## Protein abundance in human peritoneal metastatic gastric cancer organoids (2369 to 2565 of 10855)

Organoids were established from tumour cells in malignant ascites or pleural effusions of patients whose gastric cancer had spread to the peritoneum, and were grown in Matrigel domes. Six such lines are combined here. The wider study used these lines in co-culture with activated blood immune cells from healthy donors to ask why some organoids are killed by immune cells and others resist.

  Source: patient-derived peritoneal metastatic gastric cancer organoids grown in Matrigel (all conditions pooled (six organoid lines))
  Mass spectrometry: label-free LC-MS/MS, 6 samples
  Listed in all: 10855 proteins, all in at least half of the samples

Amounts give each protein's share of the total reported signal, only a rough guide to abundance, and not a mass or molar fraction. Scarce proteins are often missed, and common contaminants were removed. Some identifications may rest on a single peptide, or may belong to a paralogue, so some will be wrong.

  RETREG3 Reticulophagy regulator 3; 69 ppm
  TTC38 Tetratricopeptide repeat protein 38; 69 ppm
  MYCL Protein L-Myc; 69 ppm
  NAGK N-acetyl-D-glucosamine kinase; 69 ppm
  WDR17 WD repeat-containing protein 17; 69 ppm
  DIP2B Disco-interacting protein 2 homolog B; 69 ppm
  EPS15L1 Epidermal growth factor receptor substrate 15-like 1; 69 ppm
  CASZ1 Zinc finger protein castor homolog 1; 68 ppm
  CIAPIN1 Anamorsin; 68 ppm
  ZNF185 Zinc finger protein 185; 68 ppm
  RPRD1B Regulation of nuclear pre-mRNA domain-containing protein 1B; 68 ppm
  PHF21B PHD finger protein 21B; 68 ppm
  PTPA Serine/threonine-protein phosphatase 2A activator; 68 ppm
  ETFDH Electron transfer flavoprotein-ubiquinone oxidoreductase, mitochondrial; 68 ppm
  GOLPH3 Golgi phosphoprotein 3; 68 ppm
  UFC1 Ubiquitin-fold modifier-conjugating enzyme 1; 68 ppm
  PPP6C Serine/threonine-protein phosphatase 6 catalytic subunit; 68 ppm
  LARP4 La-related protein 4; 68 ppm
  PPP5C Serine/threonine-protein phosphatase 5; 68 ppm
  PPAT Amidophosphoribosyltransferase; 68 ppm
  RAD50 DNA repair protein RAD50; 68 ppm
  YIF1A Protein YIF1A; 68 ppm
  MAPK3 Mitogen-activated protein kinase 3; 68 ppm
  GCLM Glutamate--cysteine ligase regulatory subunit; 68 ppm
  HTRA1 Serine protease HTRA1; 68 ppm
  WRN Bifunctional 3'-5' exonuclease/ATP-dependent helicase WRN; 68 ppm
  FAHD2A Oxaloacetate tautomerase FAHD2A, mitochondrial; 68 ppm
  MSH6 DNA mismatch repair protein Msh6; 68 ppm
  IFITM3 Interferon-induced transmembrane protein 3; 68 ppm
  LAMTOR1 Ragulator complex protein LAMTOR1; 68 ppm
  MRPL54 Large ribosomal subunit protein mL54; 68 ppm
  DBT Lipoamide acyltransferase component of branched-chain alpha-keto acid dehydrogenase complex, mitochondrial; 68 ppm
  ABHD16A Phosphatidylserine lipase ABHD16A; 68 ppm
  POLR2F DNA-directed RNA polymerases I, II, and III subunit RPABC2; 68 ppm
  SUPT4H1 Transcription elongation factor SPT4; 68 ppm
  RBM10; 68 ppm
  WDR46 WD repeat-containing protein 46; 68 ppm
  CIP2A Protein CIP2A; 67 ppm
  TNPO2 Transportin-2; 67 ppm
  UBAC2 Ubiquitin-associated domain-containing protein 2; 67 ppm
  ILKAP Integrin-linked kinase-associated serine/threonine phosphatase 2C; 67 ppm
  DDX47 Probable ATP-dependent RNA helicase DDX47; 67 ppm
  SPRYD4 SPRY domain-containing protein 4; 67 ppm
  ECPAS Proteasome adapter and scaffold protein ECM29; 67 ppm
  CHDH Choline dehydrogenase, mitochondrial; 67 ppm
  COASY Bifunctional coenzyme A synthase; 67 ppm
  HPCAL1 Hippocalcin-like protein 1; 67 ppm
  TM9SF1 Transmembrane 9 superfamily member 1; 67 ppm
  NDC80 Kinetochore protein NDC80 homolog; 67 ppm
  CUL1 Cullin-1; 67 ppm
  ACTG2 Actin, gamma-enteric smooth muscle; 67 ppm
  NMI N-myc-interactor; 67 ppm
  MRPL27 Large ribosomal subunit protein bL27m; 67 ppm
  RBBP9 Serine hydrolase RBBP9; 67 ppm
  NPC1 NPC intracellular cholesterol transporter 1; 67 ppm
  PSMF1 Proteasome inhibitor PI31 subunit; 67 ppm
  PPCS Phosphopantothenate--cysteine ligase; 67 ppm
  ABCB7 Iron-sulfur clusters transporter ABCB7, mitochondrial; 67 ppm
  C8orf82 UPF0598 protein C8orf82; 67 ppm
  CASP7 Caspase-7; 67 ppm
  PDLIM7 PDZ and LIM domain protein 7; 67 ppm
  MEMO1 Protein MEMO1; 66 ppm
  CORO2A Coronin-2A; 66 ppm
  ACOT8 Acyl-coenzyme A thioesterase 8; 66 ppm
  RNASET2 Ribonuclease T2; 66 ppm
  ITPK1 Inositol-tetrakisphosphate 1-kinase; 66 ppm
  SMCHD1 Structural maintenance of chromosomes flexible hinge domain-containing protein 1; 66 ppm
  MCAT Malonyl-CoA-acyl carrier protein transacylase, mitochondrial; 66 ppm
  RERG Ras-related and estrogen-regulated growth inhibitor; 66 ppm
  CCDC18 Coiled-coil domain-containing protein 18; 66 ppm
  PRPF3 U4/U6 small nuclear ribonucleoprotein Prp3; 66 ppm
  APP Amyloid-beta precursor protein; 66 ppm
  CSTF2T Cleavage stimulation factor subunit 2 tau variant; 66 ppm
  MTFP1 Mitochondrial fission process protein 1; 66 ppm
  SGTA Small glutamine-rich tetratricopeptide repeat-containing protein alpha; 66 ppm
  TFAP2A Transcription factor AP-2-alpha; 66 ppm
  POLRMT DNA-directed RNA polymerase, mitochondrial; 66 ppm
  RAB12 Ras-related protein Rab-12; 66 ppm
  RTCA RNA 3'-terminal phosphate cyclase; 66 ppm
  NDUFA7 NADH dehydrogenase [ubiquinone] 1 alpha subcomplex subunit 7; 66 ppm
  MYADM Myeloid-associated differentiation marker; 66 ppm
  STK26 Serine/threonine-protein kinase 26; 66 ppm
  NMES1 Normal mucosa of esophagus-specific gene 1 protein; 66 ppm
  ATXN10 Ataxin-10; 66 ppm
  NUDCD2 NudC domain-containing protein 2; 66 ppm
  UBA6 Ubiquitin-like modifier-activating enzyme 6; 65 ppm
  C1GALT1 Glycoprotein-N-acetylgalactosamine 3-beta-galactosyltransferase 1; 65 ppm
  PHPT1 14 kDa phosphohistidine phosphatase; 65 ppm
  PWP2 Periodic tryptophan protein 2 homolog; 65 ppm
  LYPLAL1 Lysophospholipase-like protein 1; 65 ppm
  EIF1 Eukaryotic translation initiation factor 1; 65 ppm
  IGF2R Cation-independent mannose-6-phosphate receptor; 65 ppm
  AGPAT5 1-acyl-sn-glycerol-3-phosphate acyltransferase epsilon; 65 ppm
  MRPL30 Large ribosomal subunit protein uL30m; 65 ppm
  NAE1 NEDD8-activating enzyme E1 regulatory subunit; 65 ppm
  ARFGAP3 ADP-ribosylation factor GTPase-activating protein 3; 65 ppm
  UBL5 Ubiquitin-like protein 5; 65 ppm
  IBA57 Iron-sulfur cluster assembly factor IBA57, mitochondrial; 65 ppm
  PSMG2 Proteasome assembly chaperone 2; 65 ppm
  CLPB Mitochondrial disaggregase; 65 ppm
  LAMTOR2 Ragulator complex protein LAMTOR2; 65 ppm
  PML Protein PML; 65 ppm
  LCLAT1 Lysocardiolipin acyltransferase 1; 65 ppm
  DHX36 ATP-dependent DNA/RNA helicase DHX36; 65 ppm
  MVB12A Multivesicular body subunit 12A; 65 ppm
  GLA Alpha-galactosidase A; 65 ppm
  NUP43 Nucleoporin Nup43; 65 ppm
  REXO2 Oligoribonuclease, mitochondrial; 65 ppm
  NMD3 60S ribosomal export protein NMD3; 65 ppm
  SKIC3 Superkiller complex protein 3; 65 ppm
  GPS1 COP9 signalosome complex subunit 1; 64 ppm
  SMC2 Structural maintenance of chromosomes protein 2; 64 ppm
  MRPS11 Small ribosomal subunit protein uS11m; 64 ppm
  EXOSC6 Exosome complex component MTR3; 64 ppm
  RFC4 Replication factor C subunit 4; 64 ppm
  COG2 Conserved oligomeric Golgi complex subunit 2; 64 ppm
  POLR2C DNA-directed RNA polymerase II subunit RPB3; 64 ppm
  DAPK1 Death-associated protein kinase 1; 64 ppm
  MRPL14 Large ribosomal subunit protein uL14m; 64 ppm
  RO60 RNA-binding protein RO60; 64 ppm
  SREK1 Splicing regulatory glutamine/lysine-rich protein 1; 64 ppm
  CUL2 Cullin-2; 64 ppm
  MRPS15 Small ribosomal subunit protein uS15m; 64 ppm
  HNMT Histamine N-methyltransferase; 64 ppm
  HID1 Protein HID1; 64 ppm
  CSTF3 Cleavage stimulation factor subunit 3; 64 ppm
  ITSN2 Intersectin-2; 64 ppm
  IPO4 Importin-4; 64 ppm
  TTF2 Transcription termination factor 2; 64 ppm
  MX1 Interferon-induced GTP-binding protein Mx1; 64 ppm
  EEPD1 Endonuclease/exonuclease/phosphatase family domain-containing protein 1; 64 ppm
  MT-ND1 NADH-ubiquinone oxidoreductase chain 1; 64 ppm
  MRPL40 Large ribosomal subunit protein mL40; 64 ppm
  RAB3GAP1 Rab3 GTPase-activating protein catalytic subunit; 64 ppm
  LIMS1 LIM and senescent cell antigen-like-containing domain protein 1; 64 ppm
  SUPT6H Transcription elongation factor SPT6; 64 ppm
  SIGIRR Single Ig IL-1-related receptor; 64 ppm
  MRPS14 Small ribosomal subunit protein uS14m; 64 ppm
  TMEM245 Transmembrane protein 245; 64 ppm
  RNF213 E3 ubiquitin-protein ligase RNF213; 64 ppm
  KIAA2013 Uncharacterized protein KIAA2013; 64 ppm
  GOLGA2 Golgin subfamily A member 2; 64 ppm
  SLC39A14 Metal cation symporter ZIP14; 64 ppm
  DPY19L1 Protein C-mannosyl-transferase DPY19L1; 64 ppm
  RBM28 RNA-binding protein 28; 64 ppm
  ACTR1B Beta-centractin; 63 ppm
  L2HGDH L-2-hydroxyglutarate dehydrogenase, mitochondrial; 63 ppm
  MAVS Mitochondrial antiviral-signaling protein; 63 ppm
  STK4 Serine/threonine-protein kinase 4; 63 ppm
  POLR2B DNA-directed RNA polymerase II subunit RPB2; 63 ppm
  PTP4A2 Protein tyrosine phosphatase type IVA 2; 63 ppm
  RAB3GAP2 Rab3 GTPase-activating protein non-catalytic subunit; 63 ppm
  PPP1R12A Protein phosphatase 1 regulatory subunit 12A; 63 ppm
  TJP3 Tight junction protein ZO-3; 63 ppm
  NUP37 Nucleoporin Nup37; 63 ppm
  ADD3 Gamma-adducin; 63 ppm
  GLYR1 Cytokine-like nuclear factor N-PAC; 63 ppm
  DCAKD Dephospho-CoA kinase domain-containing protein; 63 ppm
  RHBDD2 Rhomboid domain-containing protein 2; 63 ppm
  CUL4A Cullin-4A; 63 ppm
  UBA3 NEDD8-activating enzyme E1 catalytic subunit; 63 ppm
  ROCK2 Rho-associated protein kinase 2; 63 ppm
  THOC5 THO complex subunit 5; 63 ppm
  PMVK Phosphomevalonate kinase; 63 ppm
  IMPA1 Inositol monophosphatase 1; 63 ppm
  DDX56 Probable ATP-dependent RNA helicase DDX56; 63 ppm
  DDX60 Probable ATP-dependent RNA helicase DDX60; 63 ppm
  TXN2 Thioredoxin, mitochondrial; 63 ppm
  TGOLN2 Trans-Golgi network integral membrane protein 2; 63 ppm
  CACNA1B Voltage-dependent N-type calcium channel subunit alpha-1B; 63 ppm
  CCDC124 Coiled-coil domain-containing protein 124; 63 ppm
  AGFG1 Arf-GAP domain and FG repeat-containing protein 1; 63 ppm
  BMS1 Ribosome biogenesis protein BMS1 homolog; 63 ppm
  B3GNT3 N-acetyllactosaminide beta-1,3-N-acetylglucosaminyltransferase 3; 63 ppm
  RAB6B Ras-related protein Rab-6B; 63 ppm
  RIDA 2-iminobutanoate/2-iminopropanoate deaminase; 63 ppm
  LEMD3 Inner nuclear membrane protein Man1; 63 ppm
  XRCC1 DNA repair protein XRCC1; 63 ppm
  FUT3 3-galactosyl-N-acetylglucosaminide 4-alpha-L-fucosyltransferase FUT3; 63 ppm
  PSPH Phosphoserine phosphatase; 63 ppm
  POLDIP3 Polymerase delta-interacting protein 3; 62 ppm
  PFAS Phosphoribosylformylglycinamidine synthase; 62 ppm
  MAPRE2 Microtubule-associated protein RP/EB family member 2; 62 ppm
  CC2D1A Coiled-coil and C2 domain-containing protein 1A; 62 ppm
  RABAC1 Prenylated Rab acceptor protein 1; 62 ppm
  DCTD Deoxycytidylate deaminase; 62 ppm
  LAMTOR4 Ragulator complex protein LAMTOR4; 62 ppm
  CDC73 Parafibromin; 62 ppm
  WWC1 Protein KIBRA; 62 ppm
  DES Desmin; 62 ppm
  DIS3 Exosome complex exonuclease RRP44; 62 ppm
  LAMTOR3 Ragulator complex protein LAMTOR3; 62 ppm
  PHF6 PHD finger protein 6; 62 ppm
  KDM4A Lysine-specific demethylase 4A; 62 ppm
  UGT8 2-hydroxyacylsphingosine 1-beta-galactosyltransferase; 62 ppm
  TPMT Thiopurine S-methyltransferase; 62 ppm
  APOOL MICOS complex subunit MIC27; 62 ppm